Mus musculus Rock1 (Rho-associated protein kinase 1) [P70335]

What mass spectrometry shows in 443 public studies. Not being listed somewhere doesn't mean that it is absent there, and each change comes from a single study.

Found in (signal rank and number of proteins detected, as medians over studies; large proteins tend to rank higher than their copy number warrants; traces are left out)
activated CD4+ T cells | #180 of 4600 (2 studies)
Th17 cells | #300 of 6000 (1 study)
glomeruli | #440 of 9700 (1 study)
lung neutrophils | #410 of 4000 (2 studies, 410 to 420)
bone marrow neutrophils | #440 of 4000 (3 studies, 410 to 1200)
lymph node T cells | #600 of 7000 (1 study)
naive CD4+ T cells | #470 of 3800 (3 studies, 350 to 920)
reticulocytes | #350 of 2000 (1 study)
MH22a cells | #620 of 6300 (1 study)
thoracic aorta | #730 of 7900 (1 study)
liver sinusoidal endothelial cells | #670 of 6500 (1 study)
forebrain | #840 of 7600 (1 study)
B16-F10 cells | #840 of 7400 (1 study)
alveolar type 2 cells | #620 of 3700 (1 study)
peritoneal mast cells | #710 of 4700 (1 study)
lung fibroblasts | #890 of 7100 (1 study)
ML-1 cells | #890 of 7000 (1 study)
spermatocytes | #960 of 7000 (1 study)
aorta | #720 of 3600 (5 studies, 560 to 1600)
mesangial cells | #740 of 3500 (1 study)
peritoneal exudate cells | #870 of 4700 (1 study)
bone marrow inflammatory monocytes | #1100 of 6700 (1 study)
glomerular endothelial cells | #850 of 4000 (1 study)
B cells | #1100 of 6000 (3 studies, 220 to 1100)
activated splenocytes | #970 of 5000 (1 study)
naive CD8+ T cells | #960 of 4700 (2 studies, 920 to 990)
podocytes | #1100 of 5500 (2 studies, 790 to 1300)
induced regulatory T cells | #890 of 3800 (1 study)
T cells | #1200 of 6100 (3 studies, 560 to 2500)
liver endothelial cells | #960 of 4100 (1 study)
blood myeloid cells | #1200 of 6000 (1 study)
Th2 cells | #1300 of 7200 (2 studies, 1100 to 1600)
kidney glomerulus | #1500 of 8800 (1 study)
cortical astrocytes | #980 of 3900 (2 studies, 780 to 1200)
dendritic cells | #380 of 560 (1 study)
blood basophils | #1000 of 3700 (1 study)
heart left ventricle | #1100 of 4600 (4 studies, 670 to 1700)
small mesenteric artery | #560 of 1100 (1 study)
lung | #1300 of 5800 (17 studies, middle half 1000 to 1700)
spleen B cells | #1300 of 5900 (2 studies, 1300 to 1400)
middle cerebral artery | #570 of 1100 (1 study)
glomerulus | #1300 of 5100 (4 studies, 980 to 1900)
bone marrow | #1600 of 7600 (2 studies, 1300 to 1800)
pancreas | #1500 of 7000 (3 studies, 820 to 2700)
superior mesenteric artery | #920 of 2400 (1 study)
spleen | #1500 of 6300 (12 studies, middle half 980 to 2000)
lung adenocarcinoma cells | #1400 of 5500 (1 study)
fibroblasts | #1700 of 7900 (1 study)
stomach | #1700 of 7700 (3 studies, 1600 to 3000)
E0771 cells | #1500 of 6000 (1 study)
diaphragm | #1600 of 6100 (1 study)
aortic arch | #880 of 1900 (2 studies, 840 to 920)
mini-oocytes | #1600 of 6000 (1 study)
mast cells | #1700 of 6600 (1 study)
embryo | #1500 of 5400 (2 studies, 1000 to 2100)
adipose tissue | #1700 of 6500 (1 study)
spinal cord macrophages | #1900 of 8400 (1 study)
right ventricle | #1500 of 4900 (3 studies, 1300 to 2700)
tenocytes | #1700 of 6200 (1 study)
striatum | #1700 of 6500 (5 studies, 1400 to 3100)
lung tumor | #1500 of 5000 (2 studies, 1300 to 1700)
cytotoxic T cells | #1700 of 6600 (5 studies, 1700 to 2300)
spinal cord | #1600 of 5400 (2 studies, 1500 to 1700)
natural killer cells | #1500 of 4600 (2 studies, 750 to 2200)
intestinal crypts | #1300 of 3800 (2 studies, 960 to 1700)
cortical GFP-negative cells | #1400 of 3900 (2 studies, 580 to 2200)
intestine | #1700 of 6000 (4 studies, 1500 to 3200)
embryo head | #1900 of 7400 (1 study)
late 2-cell embryo | #1600 of 5200 (2 studies, 1500 to 1800)
large intestine | #1900 of 7300 (1 study)
NSC-34 cells | #1800 of 6300 (1 study)
blood progenitor cells | #2100 of 8300 (1 study)
CD4+ T cells | #1900 of 6600 (8 studies, middle half 1200 to 2600)
late 1-cell embryo | #1700 of 5200 (2 studies, 1500 to 1900)
bone marrow pro/pre-B cells | #1500 of 4200 (1 study)
skin fibroblasts | #1700 of 5400 (1 study)
nucleus pulposus | #1600 of 4300 (1 study)
astrocytes | #2000 of 6800 (2 studies, 1000 to 3000)
activated B cells | #2100 of 7800 (2 studies, 1900 to 2400)
N9 microglia | #1900 of 6300 (1 study)
blastocyst | #1500 of 3600 (2 studies, 770 to 2100)
MII oocytes | #1800 of 5200 (2 studies, 1600 to 1900)
Ba/F3 cells | #1800 of 5300 (2 studies, 1500 to 2100)
spermatogonia | #2100 of 7300 (1 study)
bone marrow monocytes | #1600 of 4100 (1 study)
preosteoclasts | #1900 of 5600 (1 study)
muscle | #1500 of 3500 (1 study)
full-grown oocytes | #1600 of 4200 (1 study)
visceral adipose tissue | #2000 of 6300 (2 studies, 1600 to 2400)
right atrium | #1900 of 5500 (2 studies, 1400 to 2300)
AML12 cells | #1500 of 3700 (1 study)
cardiomyocytes | #1900 of 5800 (2 studies, 1400 to 2500)
colon epithelial cells | #1900 of 5800 (4 studies, 650 to 3000)
alveolar macrophages | #1600 of 4000 (1 study)
γδT17 cells | #2000 of 6100 (1 study)
activated T cells | #1200 of 2300 (1 study)
thalamus | #2500 of 8800 (1 study)
CD8+ T cells | #2200 of 6700 (11 studies, middle half 1600 to 2400)
macrophages | #2000 of 5500 (2 studies, 930 to 3100)
heart | #1800 of 4500 (18 studies, middle half 1400 to 2500)
femur | #2100 of 6200 (1 study)
gonadal adipose tissue | #2200 of 6400 (1 study)
T-cell blasts | #1800 of 4100 (1 study)
C2C12 cells | #2100 of 6100 (2 studies, 1400 to 2800)
neocortex | #2000 of 5100 (1 study)
left atrium | #2000 of 5300 (2 studies, 1500 to 2500)
head | #2100 of 5800 (1 study)
quadriceps muscle | #1500 of 2900 (2 studies, 980 to 2000)
type II pneumocytes | #1100 of 1600 (1 study)
microglia | #2200 of 6100 (8 studies, middle half 2100 to 2700)
pancreatic cancer organoids | #2000 of 5100 (1 study)
aortic root | #1400 of 2400 (1 study)
brain | #2200 of 6000 (18 studies, middle half 2000 to 3400)
pericytes | #2000 of 5000 (1 study)
pancreatic epithelial cells | #2100 of 5400 (1 study)
preMegE bone marrow progenitors | #1900 of 4200 (1 study)
hepatocytes | #2500 of 7100 (2 studies, 1400 to 3500)
splenic red pulp macrophages | #2300 of 6400 (1 study)
Paneth cells | #2000 of 4600 (1 study)
NIH-3T3 cells | #2200 of 5700 (5 studies, 1400 to 3400)
gastric epithelial cells | #1900 of 4400 (1 study)
lineage-negative bone marrow cells | #1900 of 4000 (1 study)
kidney tubules | #2300 of 6100 (2 studies, 1400 to 3200)
embryonic fibroblasts | #2400 of 6400 (17 studies, middle half 1500 to 2900)
Hoxb8-derived macrophages | #2100 of 5100 (2 studies, 2100 to 2200)
pelvis | #2300 of 6100 (1 study)
oocytes | #1800 of 3600 (4 studies, 460 to 3900)
peritoneal macrophages | #2500 of 6800 (1 study)
pancreatic islets | #2300 of 5900 (5 studies, 1800 to 2600)
preCFU-E bone marrow progenitors | #2000 of 4400 (1 study)
bone marrow-derived macrophages | #2400 of 6100 (9 studies, middle half 1600 to 2700)
spinal cord stem cell cultures | #2100 of 4900 (1 study)
subcutaneous adipose tissue | #2400 of 6200 (2 studies, 2200 to 2500)
forearm bone | #2400 of 6400 (1 study)
neuroblastoma tumor | #2800 of 8200 (2 studies, 2300 to 3300)
Paneth cells (Mus musculus with Salmonella enterica) | #2100 of 4600 (1 study)
synovial fluid | #1400 of 2000 (1 study)
left ventricle | #2200 of 4900 (4 studies, 1300 to 3700)
midbrain | #2200 of 5100 (1 study)
colon (Mus musculus with Citrobacter rodentium) | #2100 of 4700 (1 study)
epididymal white adipose tissue | #2200 of 4800 (3 studies, 1200 to 2500)
circle of Willis | #2000 of 4000 (1 study)
frontal cortex | #2300 of 5400 (2 studies, 1300 to 3300)
small intestine | #2500 of 6000 (2 studies, 1500 to 3400)
liver | #2400 of 5600 (54 studies, middle half 1400 to 3100)
cardiac outflow tract | #2500 of 6200 (1 study)
MPC3 cells | #1600 of 2500 (1 study)
ovary | #2700 of 6900 (2 studies, 2600 to 2800)
lens | #1800 of 3100 (2 studies)
Pfa1 cells | #2100 of 4100 (1 study)
spinal cord neural stem cells | #2400 of 5400 (1 study)
distal colon | #2600 of 6000 (1 study)
reprogrammed hepatocytes | #2100 of 3800 (1 study)
retina | #2600 of 6100 (5 studies, 1400 to 4500)
thymus | #3000 of 7800 (3 studies, 1300 to 3100)
MIN6 cells | #3100 of 8300 (1 study)
AML cells | #2500 of 5600 (1 study)
hematopoietic progenitor cells | #2800 of 6600 (1 study)
1-cell embryo | #1700 of 2500 (1 study)
kidney | #2600 of 5800 (18 studies, middle half 2100 to 3100)
saliva | #1800 of 2700 (1 study)
cerebral cortex | #2800 of 6700 (4 studies, 2100 to 3300)
MutuDC cells | #2800 of 6400 (1 study)
calvarial osteoblasts | #2400 of 4800 (1 study)
ileum | #2700 of 6100 (1 study)
hippocampus | #2400 of 4800 (9 studies, middle half 1800 to 3000)
proximal colon | #2700 of 5900 (1 study)
subcutaneous white adipose tissue | #2700 of 5900 (2 studies, 2300 to 3100)
bone marrow-derived dendritic cells | #2000 of 3200 (1 study)
hepatoma cells | #3200 of 8600 (1 study)
colon epithelium (Mus musculus with Citrobacter rodentium) | #2800 of 6300 (1 study)
colon | #2400 of 4800 (7 studies, 930 to 2900)
sciatic nerve | #2200 of 3800 (2 studies, 1900 to 2400)
posterior presomitic mesoderm | #3100 of 7400 (1 study)
gonadal white adipocytes | #3200 of 7600 (1 study)
brown adipose tissue | #2700 of 5300 (6 studies, 710 to 3600)
bEnd.3 cells | #2700 of 5300 (2 studies, 2300 to 3100)
marginal zone B cells | #2600 of 4900 (1 study)
splenic marginal zone B cells | #2600 of 4900 (1 study)
leukemia stem cells | #2900 of 6100 (2 studies, 1600 to 4200)
Hoxb8-derived neutrophils | #2400 of 3900 (1 study)
calvaria | #2500 of 4600 (1 study)
B16 cells | #2800 of 5600 (1 study)
brain endothelial cells | #2500 of 4300 (5 studies, 1900 to 4400)
embryonic cerebral cortex | #3000 of 6200 (2 studies, 2700 to 3200)
granulosa cells | #2200 of 3200 (1 study)
cerebellum | #3200 of 6700 (4 studies, 1400 to 4400)
pancreatic cancer cells | #3300 of 7100 (1 study)
neural retina | #2800 of 5300 (1 study)
cecum | #2500 of 4200 (1 study)
sublingual gland | #2400 of 3900 (1 study)
submandibular gland | #2500 of 3900 (1 study)
intestinal organoids | #2700 of 4600 (1 study)
KP-1 cells | #2400 of 3600 (1 study)
KPK cells | #2400 of 3700 (1 study)
anterior presomitic mesoderm | #3500 of 7500 (1 study)
Neuro-2a cells | #3500 of 7200 (2 studies, 3200 to 3700)
RAW264.7 cells | #3000 of 5300 (3 studies, 3000 to 3600)
Hepa 1-6 cells | #3600 of 7800 (1 study)
LLC cells | #3000 of 5500 (1 study)
immortalized bone marrow-derived macrophages | #2900 of 5100 (3 studies, 1700 to 3800)
somites | #3600 of 7500 (1 study)
muscle stem cells | #3200 of 5900 (2 studies, 1700 to 4700)
embryonic stem cells | #3200 of 5700 (13 studies, middle half 2400 to 3700)
LM3 cells | #3200 of 5800 (1 study)
IMG microglial cells | #3900 of 7700 (2 studies, 3300 to 4400)
round spermatids | #3500 of 6100 (2 studies, 3300 to 3600)
testis | #3600 of 6600 (6 studies, 1000 to 4100)
kidney medullary cells | #2900 of 4200 (1 study)
iKras PDAC cells | #3300 of 5100 (1 study)
cultured microglia | #4000 of 7000 (1 study)
pluripotent stem cells | #3900 of 7000 (1 study)
prefrontal cortex | #3700 of 6200 (3 studies, 3500 to 3800)
CGR8 cells | #3700 of 6000 (1 study)
cortical neurons (Mus musculus with West Nile virus) | #3300 of 4800 (1 study)
gastruloids | #3500 of 5000 (1 study)
intestinal epithelial cells | #4300 of 7300 (1 study)
BV-2 cells | #4300 of 7100 (2 studies, 3700 to 4900)
cortical neurons | #4500 of 6700 (2 studies, 3400 to 5500)

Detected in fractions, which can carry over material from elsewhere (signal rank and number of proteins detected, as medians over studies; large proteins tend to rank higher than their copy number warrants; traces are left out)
spleen, integral membranes | #180 of 2200 (1 study)
liver, post-nuclear supernatant | #680 of 3800 (1 study)
lung, extracellular vesicles | #690 of 3600 (1 study)
heart left ventricle, soluble fraction | #900 of 3800 (1 study)
brown adipose tissue, mitochondria | #950 of 4300 (1 study)
T-cell blasts, exosomes | #920 of 3100 (1 study)
liver, cytoplasm | #1400 of 6600 (1 study)
bone marrow neutrophils, neutrophil extracellular traps | #1200 of 4600 (1 study)
striatum, synaptosomes | #1800 of 7800 (1 study)
bone marrow, cytoplasm | #1800 of 7300 (1 study)
cerebral cortex, synaptoneurosomes | #1900 of 8600 (1 study)
lung, nuclear extract | #2000 of 7400 (1 study)
embryonic stem cells, chromatin | #2200 of 7900 (1 study)
brain microvessels, microvascular fragments | #2600 of 9100 (1 study)

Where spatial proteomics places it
plasma membrane | cortical neurons
cytoplasm | liver

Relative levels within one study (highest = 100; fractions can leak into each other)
thymus 100, spleen 80, lung 22
microglia 100, cultured microglia 72, BV-2 cells 44
lung 100, bone marrow 78, spleen 76, stomach 63, down to brain 24
fractions of 4T1 cells: large extracellular vesicles 100, 2800 g pellet 89, blebbisomes 43, small extracellular vesicles 40, down to motile vesicles 27

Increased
neutrophils differentiated from mouse Hoxb8 cells for 4 days vs mouse Hoxb8 cell-derived progenitors, before differentiation | day 4 neutrophils vs day 0 progenitors, control cells | 4.5-fold (n=3)
oocytes isolated from mouse ovaries | postnatal day 10 vs day 5 | 1.8-fold (n=6)
oocytes isolated from mouse ovaries | postnatal day 15 vs day 10 | 1.5-fold (n=6)
sorted male germ cells from mouse testis | round spermatids vs late diplotene spermatocytes | 5.2-fold (n=3)
back skin of mice | old vs young | 1.4-fold (n=4)
epididymal spermatozoa of adult C57BL/6J mice | Tekt5 knockout vs wild type | 3.8-fold (n=3)
testis of 21-month-old male C57BL/6J mice | young plasma sEV injection vs PBS injection | 1.5-fold (n=4)

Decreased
aorta of Ldlr-deficient mice | high-fat diet vs regular chow diet, 6 months | 2.1-fold (n=4)
primary B cells from mouse lymph nodes, activated in culture | LPS + IL-4 stimulation vs naive | 1.5-fold (n=3)
splenic CD23+ B cells from mice, purified and stimulated in vitro | Rock1 knockout vs wild type, both stimulated with anti-IgM and anti-CD40 | 10-fold (n=4)
splenic CD23+ B cells from mice, purified and stimulated in vitro | Rock1 knockout vs wild type, both stimulated with anti-IgM, anti-CD40 and TLR9 ligand | 7.8-fold (n=4)
B cells purified from lymph nodes of adult C57BL/6 mice | anti-IgM + anti-CD40 (40 h) vs naive | 1.9-fold (n=3)
B cells purified from lymph nodes of adult C57BL/6 mice | anti-IgM + anti-CD40 + IL-4 (40 h) vs naive | 1.9-fold (n=3)
B cells purified from lymph nodes of adult C57BL/6 mice | anti-IgM + IL-4 (40 h) vs naive | 1.8-fold (n=3)
membrane fraction of bone marrow cells from INR leukemic mice co-cultured with bone marrow endothelial cells | Compound 27 Elovl1 inhibitor (7 days) vs vehicle | 1.7-fold (n=3)
primary CD4+ T cells from mice transduced with an empty vector | CD3/CD28 activation for 48 h vs non-stimulated, empty vector | 1.6-fold (n=4)
CD8+ T cells from wild-type mice | CD3/CD28 stimulation for 48 h vs not stimulated, Foxk1 knockout | 1.7-fold (n=4)
EpCAM+ colonic epithelial cells sorted from distal colon of C57BL/6 mice | wild-type C. rodentium-attached cells (6 dpi) vs uninfected | 2.2-fold (n=3)
EpCAM+ colonic epithelial cells sorted from distal colon of C57BL/6 mice | CRM12 C. rodentium-attached cells (6 dpi) vs uninfected | 1.9-fold (n=3)
mouse embryonic fibroblasts and early iPSC colonies during reprogramming with Yamanaka factors | CYLD-deficient vs wild-type, day 3 of reprogramming | 1.5-fold (n=3)
mouse embryonic fibroblasts and early iPSC colonies during reprogramming with Yamanaka factors | CYLD-deficient vs wild-type, day 4 of reprogramming | 1.6-fold (n=3)
mouse embryonic stem cells (E14TG2a) differentiated towards epiblast-like cells | 48 h of epiblast-like cell induction vs untreated | 1.6-fold (n=4)
intestinal epithelial cells isolated from the colon of mice | wild-type Citrobacter rodentium infection vs uninfected | 1.4-fold (n=2)
neocortex lysate of CD-1 mice | P0 vs E17 | 2-fold (n=3)
mouse NIH 3T3 fibroblasts | 10% vs 1% fetal calf serum (48 h) | 1.7-fold (n=3)
phagosomes isolated from RAW264.7 mouse macrophages | IFN-γ activation vs resting | 2.3-fold (n=3)
sorted male germ cells from mouse testis | early diplotene vs late pachytene spermatocytes | 1.9-fold (n=3)
superior mesenteric artery of 14-week-old mice | smooth muscle-specific LRP1 knockout vs wild type | 1.8-fold (n=4)

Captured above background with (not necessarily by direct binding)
chromatin immunoprecipitates from formaldehyde-crosslinked lung of C57BL/6N mice | BMAL1 pull-down vs IgG control, ZT4 | 2-fold (n=3)

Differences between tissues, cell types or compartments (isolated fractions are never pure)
extracellular vesicles from mouse 4T1 breast cancer cells | MoVes vs large EVs | 4.3-fold lower (n=3)
Mus musculus | isolated brain endothelial cells vs full brain tissue | 3.7-fold higher (n=4)
Mus musculus | GFP-positive interneurons vs GFP-negative cells, both from sham mice | 3.5-fold higher (n=6)
Mus musculus | GFP-positive interneurons vs GFP-negative cells, both sham | 2.5-fold lower (n=6)
Mus musculus | kidney vs brain | 1.3-fold higher (n=2)
Mus musculus nuclear extract | kidney vs liver, ZT4 | 1.8-fold lower (n=3)
Mus musculus | liver vs brain | 1.5-fold higher (n=2)
Mus musculus | liver vs brain | 1.3-fold higher (n=2)
Mus musculus nuclear extract | lung vs liver, ZT7 | 1.8-fold higher (n=3)
Mus musculus nuclear extract | lung vs liver, ZT10 | 2.4-fold higher (n=3)
Mus musculus | pDC vs cDC1 | 2.5-fold higher (n=4)
Mus musculus T-cell blasts | TIS vs parental cell lysate | 3.2-fold higher (n=3)
Mus musculus T-cell blasts | exosomes vs parental cell lysate | 4.8-fold higher (n=3)
Mus musculus T-cell blasts | TIS vs parental cell lysate | 3.4-fold higher (n=3)

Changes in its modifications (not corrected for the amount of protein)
S1102 phosphorylation (P70335): mouse Ba/F3 pro-B cells expressing JAK2 | JAK2 V617F vs wild-type JAK2, both untreated | 2-fold higher (n=4)
S1105 phosphorylation (P70335): mouse Ba/F3 pro-B cells expressing JAK2 | JAK2 V617F vs wild-type JAK2, both untreated | 1.8-fold higher (n=4)
S1105 phosphorylation (P70335): mouse Ba/F3 pro-B cells expressing JAK2 | ruxolitinib and EPO vs EPO alone, wild-type JAK2 | 1.9-fold lower (n=4)
S1105 phosphorylation (P70335): mouse Ba/F3 pro-B cells expressing JAK2 V617F | Ybx1 shRNA knockdown vs non-targeting shRNA | quantified only in Ybx1 knockdown (n=4)
S1341 phosphorylation (P70335): mouse Ba/F3 cells expressing FLT3-ITD with the insertion in the juxtamembrane domain | quizartinib (24 h) vs untreated | 2-fold higher (n=4)
S1341 phosphorylation (P70335): mouse NMuMG mammary epithelial cells stably expressing the indicated construct | Fgfr2 lacking exon 18 vs full-length Fgfr2 | 1.5-fold lower (n=4)
Y1142 phosphotyrosine (P70335): mouse NMuMG mammary epithelial cells stably expressing the indicated construct | Fgfr2 lacking exon 18 vs full-length Fgfr2 | 1.6-fold lower (n=3)
Y1287 phosphotyrosine (P70335): mouse NMuMG mammary epithelial cells stably expressing the indicated construct | Fgfr2 lacking exon 18 vs full-length Fgfr2 | 2.4-fold higher (n=3)